Title: Mytilus galloprovincialis Guanine nucleotide-binding protein G(O) subunit alpha (MGAL_10B080115)

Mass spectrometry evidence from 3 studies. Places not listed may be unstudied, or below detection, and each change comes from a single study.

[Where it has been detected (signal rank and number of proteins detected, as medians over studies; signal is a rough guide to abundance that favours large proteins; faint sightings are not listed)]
hemocytes — #330 of 1100 (1 study)
gill — #680 of 3600 (1 study)
oocytes — #1300 of 2700 (1 study)